## Rab7b (Rab7b, member RAS oncogene family), Rattus norvegicus

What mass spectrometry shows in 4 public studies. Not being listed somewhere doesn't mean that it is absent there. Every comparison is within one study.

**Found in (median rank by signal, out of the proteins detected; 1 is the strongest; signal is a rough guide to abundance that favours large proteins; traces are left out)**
- biotube graft — #760 of 1600 (1 study)
- NR8383 cells — #4000 of 6000 (1 study)

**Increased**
- NHE6 knockout vs wild type [hippocampus of 8.5-month-old male rats]: 1.3-fold (n=7)
- Tbx18 transduction vs GFP transduction [neonatal rat ventricular myocytes in culture]: 2.3-fold (n=5)